# RCHY1 (RING finger and CHY zinc finger domain-containing protein 1) in Homo sapiens [Q96PM5]

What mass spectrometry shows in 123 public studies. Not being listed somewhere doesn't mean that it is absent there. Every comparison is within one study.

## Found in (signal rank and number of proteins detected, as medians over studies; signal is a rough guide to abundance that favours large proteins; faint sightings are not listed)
  MO3.13 cells  #960 of 2000 (1 study)
  cancer cell lines  #2100 of 7300 (1 study)
  neurons  #2200 of 5800 (1 study)
  double-positive cells  #2300 of 5800 (1 study)
  iPSC-derived retinal pigment epithelium  #2900 of 7600 (1 study)
  differentiated neural progenitor cells  #2800 of 5900 (1 study)
  renal proximal tubular epithelial cells (Homo sapiens with BK polyomavirus)  #3300 of 7500 (1 study)
  renal proximal tubular epithelial cells  #3300 of 7500 (1 study)
  AML cells  #3100 of 6600 (1 study)
  THP-1 cells  #3200 of 7100 (1 study)
  Flp-In 293 cells  #3400 of 7700 (1 study)
  H9 embryonic stem cells  #2700 of 4600 (1 study)
  HEK293T cells  #3400 of 6800 (4 studies, 1200 to 6200)
  peripheral blood mononuclear cells  #3400 of 6600 (1 study)
  HFFF-TERT fibroblasts (Homo sapiens with Human betaherpesvirus 5)  #3700 of 7800 (1 study)
  JeKo-1 cells  #3200 of 5500 (1 study)
  H441 cells  #3800 of 7600 (1 study)
  right atrium  #3200 of 5200 (2 studies, 2900 to 3500)
  blood platelets  #2800 of 4100 (1 study)
  TEX cells  #3700 of 6800 (1 study)
  neural progenitor cells  #3700 of 6700 (2 studies, 3200 to 4300)
  T2 cells  #3200 of 4700 (1 study)
  left ventricle  #3300 of 5000 (1 study)
  KBM-7 cells  #4000 of 7500 (1 study)
  left atrium  #3400 of 5300 (1 study)
  HAP1 cells  #4100 of 7400 (4 studies, 1700 to 4900)
  SW620 cells  #4200 of 7200 (1 study)
  GP2d cells  #4100 of 6700 (1 study)
  HCT116 cells  #4500 of 7800 (5 studies, 3700 to 5600)
  mobilized peripheral blood CD34+ cells  #4600 of 8300 (1 study)
  JJN-3 cells  #4700 of 8400 (1 study)
  HEK293 cells  #4500 of 7700 (5 studies, 2200 to 6900)
  cervical squamous cell carcinoma cells  #4100 of 6300 (1 study)
  NALM-6 cells  #4700 of 8100 (1 study)
  mesenchymal stem cells  #4500 of 7500 (1 study)
  U937 cells  #4500 of 7300 (1 study)
  Jurkat cells  #4400 of 7000 (4 studies, 2500 to 4700)
  U2OS cells  #4600 of 7400 (3 studies, 4500 to 5000)
  pericytes (Homo sapiens with Severe acute respiratory syndrome coronavirus 2)  #4300 of 6500 (1 study)
  iPSC-derived neural cells  #4900 of 8300 (1 study)
  HT-1080 cells  #5000 of 8900 (1 study)
  SK-MEL-2 cells  #4300 of 6600 (1 study)
  SK-MEL-28 cells  #5600 of 11000 (1 study)
  leukemic stem/progenitor cells  #4800 of 7800 (1 study)
  pericytes (Homo sapiens with Human immunodeficiency virus 1 with Severe acute respiratory syndrome coronavirus 2)  #4400 of 6500 (1 study)
  embryoid bodies  #4600 of 7200 (1 study)
  CD34+ hematopoietic stem/progenitor cells  #4600 of 7000 (1 study)
  K562 cells  #4700 of 7500 (6 studies, 2300 to 5500)
  MV4-11 cells  #4700 of 7400 (1 study)
  induced pluripotent stem cells  #4900 of 7900 (8 studies, middle half 4400 to 5400)
  NCI-H929 cells  #5100 of 8500 (1 study)
  embryonic stem cells  #5000 of 8100 (2 studies, 4600 to 5400)
  LS180 cells  #5900 of 11000 (1 study)
  OCI-Ly1 cells  #5100 of 7900 (1 study)
  MEG-01 cells  #5000 of 7400 (1 study)
  MEL202 R625G-DEG cells  #5200 of 7900 (1 study)
  iPSC-derived neuronal cells  #5200 of 7600 (1 study)
  T-ALL cells  #5200 of 7500 (1 study)
  MDA-MB-231 cells  #5300 of 7900 (4 studies, 700 to 6400)
  HEK293 Flp-In cells  #5600 of 8400 (1 study)
  lymphoma cell lines  #5900 of 9100 (1 study)
  iPSC-derived dopaminergic neurons  #5800 of 8800 (1 study)
  MDA-MB-468 cells  #6500 of 11000 (1 study)
  cardiac endothelial cells  #5800 of 8400 (1 study)
  brain endothelial cells  #5900 of 8500 (1 study)
  HUVEC  #5900 of 8500 (1 study)
  LNCaP cells  #6100 of 8800 (1 study)
  foreskin fibroblasts  #6100 of 8800 (1 study)
  Huh7 cells  #6800 of 11000 (1 study)
  iPSC-derived cardiomyocytes  #7400 of 11000 (1 study)
  1321N1 cells  #7600 of 11000 (1 study)

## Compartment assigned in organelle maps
  cytosol  U2OS cells, HEK293 cells, SGBS preadipocytes
  cytosol, including cytoskeleton  MCF7 cells

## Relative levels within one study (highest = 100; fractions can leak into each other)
  haematopoietic and lymphoid cancer cell lines 100, prostate cancer cell lines 43, autonomic ganglia cancer cell lines 42, skin cancer cell lines 40, down to esophagus cancer cell lines 19
  SK-BR-3 cells 100, HCC1187 cells 92, HCC1954 cells 80, LCC2 cells 79, down to HCC1937 cells 52
  SUM149PT cells 100, CAL-51 cells 95, BT-20 cells 82, T47D cells 78, down to HCC1419 cells 51
  induced pluripotent stem cells 100, RKO cells 100, HT-29 cells 57

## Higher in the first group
  LPS (24 h) vs untreated — differentiated polarized monolayers of human ARPE-19 cells — 1.4x (n=3)
  EBV infection (4 days) vs uninfected — primary B cells isolated from human peripheral blood and cultured — 1.8x (n=3)
  EBV infection (7 days) vs uninfected — primary B cells isolated from human peripheral blood and cultured — 1.9x (n=3)
  EBV infection (14 days) vs uninfected — primary B cells isolated from human peripheral blood and cultured — 1.7x (n=3)
  EBV infection (28 days) vs uninfected — primary B cells isolated from human peripheral blood and cultured — 1.7x (n=3)
  SARS-CoV-2 infection (24 h) vs mock — human Calu-3 cells — 1.4x (n=3)
  doxycycline-induced SPG7 E409Q vs uninduced (DMSO) — human HEK cells with inducible His-tagged SPG7 — 1.6x (n=5)
  abasic-modified miR-34a vs negative control siRNA — human HEK293T cells — 1.4x (n=5)
  cysteine-free medium vs complete medium (24 h) — human HEK293T cells — 2.7x (n=4)
  elesclomol with CuCl2 vs vehicle (DMSO) — human HT-1080 fibrosarcoma cells — 1.3x (n=3)
  serum starvation (0.01% FBS, 1 day) vs complete medium — proliferative early-passage human IMR90 lung fibroblasts — 1.7x (n=3)
  imatinib-resistant ImR vs parental K562, both drug-free — human K562 chronic myeloid leukemia cells and their imatinib-resistant derivative ImR — 2x (n=4)
  PUM2 siRNA vs non-targeting siRNA — human KGN granulosa tumor cells — 1.8x (n=3)
  YKL-06-102 (24 h) vs DMSO — human MM.1S multiple myeloma cells — 1.3x (n=2)
  sotorasib (5 days) vs DMSO — human pancreatic ductal adenocarcinoma cells — 1.6x (n=3)
  tRNALeu(TAA) transfection vs no tRNA, both with 100 nM camptothecin — human TOV-112D ovarian cancer cells treated with transfection reagent — 1.6x (n=3)

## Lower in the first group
  vemurafenib (24 h) vs untreated — human A375 melanoma cells — 1.5x (n=3)
  embryoid bodies vs iPSCs — embryoid bodies differentiated from human hi12 iPSCs vs human hi12 induced pluripotent stem cells — 1.3x (n=3)
  YRDC knockdown vs control knockdown, both in high threonine medium — human GSC456 glioblastoma stem cells — 1.4x (n=4)
  KRAS G12D vs wild-type KRAS expression — human HEK293 Flp-In T-REx cells with tetracycline-induced KRAS-APEX2 fusion — 1.7x (n=3)
  KRAS G13D vs wild-type KRAS expression — human HEK293 Flp-In T-REx cells with tetracycline-induced KRAS-APEX2 fusion — 1.7x (n=3)
  hypoxia (1% O2, 1 week) vs normoxia (21% O2) — human HEK293 wild-type cells — 3.5x (n=3)
  chronic heat stress 39 °C for 4 days vs 37 °C, Hsp90β knockout — human HEK293T cells — 1.7x (n=3)
  RSL3 vs vehicle (DMSO) — human HT-1080 fibrosarcoma cells — 1.3x (n=3)
  10 mM FAC vs untreated — human Huh7 hepatoma cells — 1.5x (n=4)
  10 mM FAC with copper vs untreated — human Huh7 hepatoma cells — 2x (n=4)
  day 17 of differentiation vs day 0 — human induced pluripotent stem cells differentiated into keratinocytes in culture — 2.7x (n=5)
  day 3 of neuronal differentiation vs undifferentiated iPSCs — human KOLF2.1J iPSCs differentiated into neurons in culture — 2.4x (n=5)
  day 7 of neuronal differentiation vs undifferentiated iPSCs — human KOLF2.1J iPSCs differentiated into neurons in culture — 1.5x (n=5)
  HSV-1 (MOI 0.1, 5 days) vs mock infection — human iPSC-derived (KOLF2.1J) neurons differentiated for 21 days — 1.6x (n=3)
  HSV-1 (MOI 1, 5 days) vs mock infection — human iPSC-derived (KOLF2.1J) neurons differentiated for 21 days — 1.6x (n=3)
  day 4 of differentiation vs day 0 iPSCs — human Ff-I01 iPSCs differentiated into hepatocyte-like cells in 2D culture — 1.7x (n=2)
  day 7 of differentiation vs day 0 iPSCs — human Ff-I01 iPSCs differentiated into hepatocyte-like cells in 2D culture — 3x (n=3)
  day 9 of differentiation vs day 0 iPSCs — human Ff-I01 iPSCs differentiated into hepatocyte-like cells in 2D culture — 2.2x (n=3)
  day 11 of differentiation vs day 0 iPSCs — human Ff-I01 iPSCs differentiated into hepatocyte-like cells in 2D culture — 1.8x (n=3); this study has 3 more such comparisons
  chronic BRAF-inhibitor resistant vs parental, both DMSO-treated — human K029A melanoma cells — 2.1x (n=3)
  10-fold excess cysteine vs complete medium (24 h) — human K562 cells — 1.7x (n=4)
  differentiation day 2 (48 h) vs proliferating myoblasts (day -1) — immortalized human KM155C25 skeletal muscle satellite cells — 1.4x (n=3)
  differentiation day 3 (72 h) vs proliferating myoblasts (day -1) — immortalized human KM155C25 skeletal muscle satellite cells — 1.4x (n=3)
  differentiation day 4 (96 h) vs proliferating myoblasts (day -1) — immortalized human KM155C25 skeletal muscle satellite cells — 1.3x (n=3)
  10 nM R1881 vs ethanol vehicle — human LNCaP cells grown in charcoal-stripped serum medium — 1.7x (n=3)
  TGF-β1 vs untreated — human LX-2 hepatic stellate cell line lysates — 1.7x (n=6)
  cisplatin-resistant vs cisplatin-sensitive — human MDA-MB-231 triple-negative breast cancer cells — 1.9x (n=3)
  WEHI-092 (6 h) vs DMSO — human MDA-MB-231 breast cancer cells — 1.8x (n=5)
  radioresistant vs parental (radiosensitive) — human MDA-MB-231 triple-negative breast cancer cells — 2.1x (n=3)
  E14 (1 µM, 18 h) vs DMSO — human MM.1S multiple myeloma cells — 1.9x (n=4)
  hypoxia vs normoxia, both at pH 6.4 — human SW1222 colorectal cancer cells — 2.4x (n=3)
  acidic pH 6.4 vs pH 7.4, both in hypoxia — human SW1222 colorectal cancer cells — 2.3x (n=3)
  temozolomide for 3 days vs untreated — human U251 glioblastoma cells under continuous temozolomide treatment — 1.6x (n=5)
  temozolomide for 6 days vs untreated — human U251 glioblastoma cells under continuous temozolomide treatment — 2.3x (n=5)

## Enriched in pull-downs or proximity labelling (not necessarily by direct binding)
  Strep-tagged ubiquitin pull-down vs empty beads — Strep-Tactin pull-downs from human HEK293T whole cell extract — quantified only in Ub wild type (n=3)

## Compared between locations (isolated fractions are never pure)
  nucleus vs cytosol, resting cells — Homo sapiens CD4+ T cells — 4.7x lower (n=3)
  membrane/organelle fraction vs cytosol, resting cells — Homo sapiens CD4+ T cells — 2.5x lower (n=3)
  HT-29 cells vs iPSCs — Homo sapiens — 1.7x lower (n=3)
  hSYN1::dTomato+ neurons vs SOX2::EGFP+ progenitors at day 40 — Homo sapiens — 1.7x higher (n=3)
  ductal organoids vs exocrine tissue — Homo sapiens — quantified only in Exocrine tissue (n=2)

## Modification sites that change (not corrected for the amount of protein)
  K36 acetylation (Q96PM5): HDAC3 knockout with catalytically inactive HDAC3 vs wild type — human HAP1 cells — 1.4x lower (n=3)
  S257 phosphorylation (Q96PM5): advanced heart failure vs non-failing control — left ventricle myocardium of adult humans — 1.7x lower (n=8)
  S257 phosphorylation (Q96PM5): activation for 15 min vs unstimulated — human Jurkat T cells — 2x higher (n=3)
  S257 phosphorylation (Q96PM5): activation for 6 h vs unstimulated — human Jurkat T cells — 1.9x higher (n=3)
  S257 phosphorylation (Q96PM5): activation for 18 h vs unstimulated — human Jurkat T cells — 2.4x higher (n=3)
  S257 phosphorylation (Q96PM5): cisplatin for 24 h vs untreated, V5 control cells — human OVCAR5 ovarian cancer cells — 2.7x lower (n=4)
  S257 phosphorylation (Q96PM5): cisplatin for 24 h vs untreated, V5-CT45 cells — human OVCAR5 ovarian cancer cells — 3.4x lower (n=4)
  S257 phosphorylation (Q96PM5): okadaic acid vs untreated — human retinal pigment epithelial cells — 1.3x lower (n=3)
  S257 phosphorylation (Q96PM5): DYRK1B-SFB overexpression (doxycycline, 36 h) vs DYRK1B control line — human RPE1 epithelial cells — 1.9x higher (n=2)